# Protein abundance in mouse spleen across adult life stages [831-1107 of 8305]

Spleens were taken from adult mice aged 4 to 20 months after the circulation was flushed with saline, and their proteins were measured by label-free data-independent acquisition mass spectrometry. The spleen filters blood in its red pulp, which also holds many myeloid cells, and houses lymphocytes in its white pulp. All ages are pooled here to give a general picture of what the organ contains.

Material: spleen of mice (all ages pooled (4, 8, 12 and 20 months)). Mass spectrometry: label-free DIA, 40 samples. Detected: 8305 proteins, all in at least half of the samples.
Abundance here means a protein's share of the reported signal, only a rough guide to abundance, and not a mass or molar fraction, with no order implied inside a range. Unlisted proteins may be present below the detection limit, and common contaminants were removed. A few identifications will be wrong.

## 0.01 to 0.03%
Short-chain specific acyl-CoA dehydrogenase, mitochondrial (Acads); ATP-citrate synthase (Acly); Acyl-coenzyme A thioesterase 2, mitochondrial (Acot2); Actin-like protein 6A (Actl6a); Alpha-centractin (Actr1a); ADP-dependent glucokinase (Adpgk); Adenylosuccinate lyase (Adsl); S-adenosylhomocysteine hydrolase-like protein 1 (Ahcyl1); Activator of 90 kDa heat shock protein ATPase homolog 1 (Ahsa1); Alpha-2-HS-glycoprotein (Ahsg); Aminoacyl tRNA synthase complex-interacting multifunctional protein 1 (Aimp1); Aldehyde dehydrogenase 1A1 (Aldh1a1); 4-trimethylaminobutyraldehyde dehydrogenase (Aldh9a1); Ankyrin-1 (Ank1); Acidic leucine-rich nuclear phosphoprotein 32 family member E (Anp32e); Annexin A11 (Anxa11).
Annexin A3 (Anxa3); Annexin A7 (Anxa7); AP-2 complex subunit alpha-1 (Ap2a1); Acylamino-acid-releasing enzyme (Apeh); Apolipoprotein A-II (Apoa2); Coatomer subunit delta (Arcn1); ADP-ribosylation factor 6 (Arf6); Sarcoplasmic/endoplasmic reticulum calcium ATPase 3 (Atp2a3); ATP synthase F(0) complex subunit k, mitochondrial (Atp5mk); V-type proton ATPase 16 kDa proteolipid subunit c (Atp6v0c); Barrier-to-autointegration factor (Banf1); Apoptosis regulator BAX (Bax); Bleomycin hydrolase (Blmh); Transcription factor BTF3 (Btf3); Mitotic checkpoint protein BUB3 (Bub3); Caspase-6 (Casp6).
Caveolae-associated protein 2 (Cavin2); Leukocyte antigen CD37 (Cd37); CD81 antigen (Cd81); CD9 antigen (Cd9); Chymotrypsin-like elastase family member 1 (Cela1); Carboxylesterase 1C (Ces1c); Chromodomain-helicase-DNA-binding protein 4 (Chd4); Chloride intracellular channel protein 4 (Clic4); 2',3'-cyclic-nucleotide 3'-phosphodiesterase (Cnp); Collagen alpha-1(XIV) chain (Col14a1); Collagen alpha-2(IV) chain (Col4a2); Coatomer subunit alpha (Copa); Coatomer subunit beta (Copb1); Coatomer subunit beta' (Copb2); Coronin-7 (Coro7); Cytochrome c oxidase subunit 7C, mitochondrial (Cox7c).
Copine-1 (Cpne1); Copine-3 (Cpne3); Oxygen-dependent coproporphyrinogen-III oxidase, mitochondrial (Cpox); Cleavage and polyadenylation specificity factor subunit 6 (Cpsf6); Complement component receptor 1-like protein (Cr1l); Protein disulfide isomerase Creld2 (Creld2); Crk-like protein (Crkl); Exportin-2 (Cse1l); Casein kinase II subunit beta (Csnk2b); Cleavage stimulation factor subunit 1 (Cstf1); Chymopasin (Ctrl); Src substrate cortactin (Cttn); NADPH oxidase 2 (Cybb); m7GpppX diphosphatase (Dcps); Dynactin subunit 2 (Dctn2); Probable ATP-dependent RNA helicase DDX17 (Ddx17).
Nucleolar RNA helicase 2 (Ddx21); ATP-dependent RNA helicase DDX39A (Ddx39a); Dihydrolipoyl dehydrogenase, mitochondrial (Dld); DnaJ homolog subfamily A member 1 (Dnaja1); DnaJ homolog subfamily C member 3 (Dnajc3); Aspartyl aminopeptidase (Dnpep); Deoxyuridine 5'-triphosphate nucleotidohydrolase (Dut); Cytoplasmic dynein 1 heavy chain 1 (Dync1h1); Enoyl-CoA hydratase, mitochondrial (Echs1); Enoyl-CoA delta isomerase 1, mitochondrial (Eci1); 116 kDa U5 small nuclear ribonucleoprotein component (Eftud2); EH domain-containing protein 4 (Ehd4); Eukaryotic translation initiation factor 2 subunit 2 (Eif2s2); Eukaryotic translation initiation factor 3 subunit C (Eif3c); Eukaryotic translation initiation factor 3 subunit E (Eif3e); Eukaryotic translation initiation factor 3 subunit F (Eif3f).
Eukaryotic translation initiation factor 3 subunit L (Eif3l); Eukaryotic translation initiation factor 5 (Eif5); Eukaryotic translation initiation factor 6 (Eif6); Neutrophil elastase (Elane); Elongin-C (Eloc); Band 4.1-like protein 2 (Epb41l2); Protein 4.2 (Epb42); Persulfide dioxygenase ETHE1, mitochondrial (Ethe1); Flap endonuclease 1 (Fen1); Four and a half LIM domains protein 1 (Fhl1); Mitochondrial fission 1 protein (Fis1); Peptidyl-prolyl cis-trans isomerase FKBP4 (Fkbp4); Fibronectin (Fn1); Ras GTPase-activating protein-binding protein 1 (G3bp1); Trifunctional purine biosynthetic protein adenosine-3 (Gart); Glutamine amidotransferase-like class 1 domain-containing protein 3, mitochondrial (Gatd3).
Glyoxalase domain-containing protein 4 (Glod4); Glutaredoxin-3 (Glrx3); Ganglioside GM2 activator (Gm2a); Guanine nucleotide-binding protein G(I)/G(S)/G(O) subunit gamma-12 (Gng12); Platelet glycoprotein Ib beta chain (Gp1bb); Glycerol-3-phosphate dehydrogenase 1-like protein (Gpd1l); Class II histocompatibility antigen, M beta 1 chain (H2-DMb1); H-2 class I histocompatibility antigen, Q7 alpha chain (H2-Q7); Hydroxyacyl-coenzyme A dehydrogenase, mitochondrial (Hadh); Host cell factor 1 (Hcfc1); Hepatoma-derived growth factor (Hdgf); Hexokinase-1 (Hk1); Porphobilinogen deaminase (Hmbs); Heterogeneous nuclear ribonucleoprotein D-like (Hnrnpdl); Heterogeneous nuclear ribonucleoprotein U-like protein 1 (Hnrnpul1); Hippocalcin-like protein 1 (Hpcal1).
Heat shock protein beta-1 (Hspb1); Isocitrate dehydrogenase [NAD] subunit gamma 1, mitochondrial (Idh3g); Immunoglobulin kappa variable 1-117 (Igkv1-117); Immunoglobulin kappa variable 14-111 (Igkv14-111); Immunoglobulin kappa variable 4-57 (Igkv4-57); Immunoglobulin kappa chain variable 6-17 (Igkv6-17); Immunoglobulin lambda variable 2 (Iglv2); Zinc finger protein Aiolos (Ikzf3); MICOS complex subunit Mic60 (Immt); Integrin beta-3 (Itgb3); Lysine--tRNA ligase (Kars1); Importin subunit alpha-3 (Kpna4); GTPase KRas (Kras); Cytosol aminopeptidase (Lap3); Galectin-3-binding protein (Lgals3bp); Galectin-9 (Lgals9).
Protein ERGIC-53 (Lman1); Vesicular integral-membrane protein VIP36 (Lman2); U6 snRNA-associated Sm-like protein LSm2 (Lsm2); U6 snRNA-associated Sm-like protein LSm6 (Lsm6); U6 snRNA-associated Sm-like protein LSm7 (Lsm7); Putative RNA-binding protein Luc7-like 2 (Luc7l2); Lumican (Lum); Lymphocyte antigen 6C2 (Ly6c2); Acyl-protein thioesterase 1 (Lypla1); Acyl-protein thioesterase 2 (Lypla2); Cation-dependent mannose-6-phosphate receptor (M6pr); Protein mago nashi homolog (Magoh/Magohb); Dual specificity mitogen-activated protein kinase kinase 1 (Map2k1); Microtubule-associated protein 4 (Map4); Microtubule-associated protein RP/EB family member 1 (Mapre1); Methionine--tRNA ligase, cytoplasmic (Mars1).
Muscleblind-like protein 1 (Mbnl1); DNA replication licensing factor MCM5 (Mcm5); Microsomal glutathione S-transferase 1 (Mgst1); Macrophage-expressed gene 1 protein (Mpeg1); S-methyl-5'-thioadenosine phosphorylase (Mtap); Protein LYRIC (Mtdh); Myotrophin (Mtpn); Murinoglobulin-1 (Mug1); Myosin light chain kinase 3 (Mylk3); Unconventional myosin-Ic (Myo1c); N-acylethanolamine-hydrolyzing acid amidase (Naaa); Napsin-A (Napsa); NAD(P)H-hydrate epimerase (Naxe); NADH dehydrogenase [ubiquinone] 1 beta subcomplex subunit 10 (Ndufb10); NADH dehydrogenase [ubiquinone] 1 beta subcomplex subunit 11, mitochondrial (Ndufb11); Na(+)/H(+) exchange regulatory cofactor NHE-RF1 (Nherf1).
H/ACA ribonucleoprotein complex subunit 2 (Nhp2); H/ACA ribonucleoprotein complex subunit 3 (Nop10); Vesicle-fusing ATPase (Nsf); NSFL1 cofactor p47 (Nsfl1c); Nuclear ubiquitous casein and cyclin-dependent kinase substrate 1 (Nucks1); Cleavage and polyadenylation specificity factor subunit 5 (Nudt21); Nuclear transport factor 2 (Nutf2); Ornithine aminotransferase, mitochondrial (Oat); Oligosaccharyltransferase complex subunit OSTC (Ostc); Ubiquitin thioesterase OTUB1 (Otub1); Succinyl-CoA:3-ketoacid coenzyme A transferase 1, mitochondrial (Oxct1); Polyadenylate-binding protein 2 (Pabpn1); Platelet-activating factor acetylhydrolase IB subunit beta (Pafah1b1); Platelet-activating factor acetylhydrolase IB subunit alpha2 (Pafah1b2); Bifunctional phosphoribosylaminoimidazole carboxylase/phosphoribosylaminoimidazole succinocarboxamide synthetase (Paics); Serine/threonine-protein kinase PAK 2 (Pak2).
Palladin (Palld); Beta-parvin (Parvb); Phosphoenolpyruvate carboxykinase [GTP], mitochondrial (Pck2); Protein-L-isoaspartate(D-aspartate) O-methyltransferase (Pcmt1); Programmed cell death protein 6 (Pdcd6); Programmed cell death 6-interacting protein (Pdcd6ip); Pyruvate dehydrogenase E1 component subunit beta, mitochondrial (Pdhb); PDZ and LIM domain protein 7 (Pdlim7); ATP-dependent 6-phosphofructokinase, liver type (Pfkl); ATP-dependent 6-phosphofructokinase, platelet type (Pfkp); Peptidoglycan recognition protein 1 (Pglyrp1); Membrane-associated progesterone receptor component 1 (Pgrmc1); Phosphatidylinositol 3-kinase C2 domain-containing subunit gamma (Pik3c2g); Putative phospholipase B-like 2 (Plbd2); 1-phosphatidylinositol 4,5-bisphosphate phosphodiesterase gamma-2 (Plcg2); 1-phosphatidylinositol 4,5-bisphosphate phosphodiesterase eta-1 (Plch1).
Plectin (Plec); Pyridoxal phosphate homeostasis protein (Plpbp); Phosphomannomutase 2 (Pmm2); Serum paraoxonase/lactonase 3 (Pon3); Inorganic pyrophosphatase (Ppa1); Prolargin (Prelp); Prolyl endopeptidase (Prep); cAMP-dependent protein kinase catalytic subunit beta (Prkacb); Protein kinase C delta type (Prkcd); Pre-mRNA-processing-splicing factor 8 (Prpf8); Ribose-phosphate pyrophosphokinase 1 (Prps1); Myeloblastin (Prtn3); 26S proteasome regulatory subunit 7 (Psmc2); 26S proteasome non-ATPase regulatory subunit 11 (Psmd11); 26S proteasome non-ATPase regulatory subunit 5 (Psmd5); Tyrosine-protein phosphatase non-receptor type 1 (Ptpn1).
Transcriptional activator protein Pur-alpha (Pura); Queuosine 5'-phosphate N-glycosylase/hydrolase (QNG1); Ras-related protein Rab-18 (Rab18); Ras-related protein Rab-6A (Rab6a); Double-strand-break repair protein rad21 homolog (Rad21); UV excision repair protein RAD23 homolog A (Rad23a); RNA-binding protein 14 (Rbm14); Receptor expression-enhancing protein 5 (Reep5); Resistin-like gamma (Retnlg); 2-iminobutanoate/2-iminopropanoate deaminase (Rida); Ribosome-binding protein 1 (Rrbp1); RNA-splicing ligase RtcB homolog (Rtcb); RuvB-like 1 (Ruvbl1); SUMO-activating enzyme subunit 1 (Sae1); Histone deacetylase complex subunit SAP18 (Sap18); Serine--tRNA ligase, cytoplasmic (Sars1).
SAM and SH3 domain-containing protein 3 (Sash3); Protein transport protein Sec23B (Sec23b); Serine incorporator 3 (Serinc3); Antithrombin-III (Serpinc1); 14-3-3 protein sigma (Sfn); Serine hydroxymethyltransferase, mitochondrial (Shmt2); S-phase kinase-associated protein 1 (Skp1); Choline transporter-like protein 2 (Slc44a2); U5 small nuclear ribonucleoprotein 40 kDa protein (Snrnp40); U1 small nuclear ribonucleoprotein A (Snrpa); U2 small nuclear ribonucleoprotein A' (Snrpa1); Small nuclear ribonucleoprotein F (Snrpf); Superoxide dismutase [Mn], mitochondrial (Sod2); Sorbitol dehydrogenase (Sord); Sepiapterin reductase (Spr); Spectrin beta chain, erythrocytic (Sptb).
Spectrin beta chain, non-erythrocytic 1 (Sptbn1); Spermidine synthase (Srm); Signal transducer and transcription activator 6 (Stat6); Serine/threonine-protein kinase 10 (Stk10); Dolichyl-diphosphooligosaccharide--protein glycosyltransferase subunit STT3A (Stt3a); Succinate--CoA ligase [ADP-forming] subunit beta, mitochondrial (Sucla2); Switch-associated protein 70 (Swap70); Antigen peptide transporter 2 (Tap2); Threonine--tRNA ligase 1, cytoplasmic (Tars1); TBC1 domain family member 8B (Tbc1d8b); Transcription elongation factor A protein 1 (Tcea1); Very-long-chain enoyl-CoA reductase (Tecr); Thyroid hormone receptor-associated protein 3 (Thrap3); Mitochondrial import inner membrane translocase subunit Tim13 (Timm13); Mitochondrial import inner membrane translocase subunit Tim8 A (Timm8a1); Metalloproteinase inhibitor 3 (Timp3).
Transmembrane 9 superfamily member 3 (Tm9sf3); Transmembrane emp24 domain-containing protein 10 (Tmed10); Transmembrane emp24 domain-containing protein 2 (Tmed2); Transmembrane emp24 domain-containing protein 9 (Tmed9); Tropomodulin-3 (Tmod3); Tensin-3 (Tns3); Mitochondrial import receptor subunit TOM22 homolog (Tomm22); Tumor protein D54 (Tpd52l2); Translin (Tsn); Tubulin beta-2A chain (Tubb2a); Thioredoxin reductase 1, cytoplasmic (Txnrd1); Ubiquitin-conjugating enzyme E2 K (Ube2k); NEDD8-conjugating enzyme Ubc12 (Ube2m); Nucleolar transcription factor 1 (Ubtf); Ubiquitin carboxyl-terminal hydrolase isozyme L3 (Uchl3); UDP-glucose:glycoprotein glucosyltransferase 1 (Uggt1).
Cytochrome b-c1 complex subunit 9 (Uqcr10); Cytochrome b-c1 complex subunit 8 (Uqcrq); Ubiquitin carboxyl-terminal hydrolase 14 (Usp14); Vesicle-associated membrane protein 8 (Vamp8); Vacuolar protein sorting-associated protein 35 (Vps35).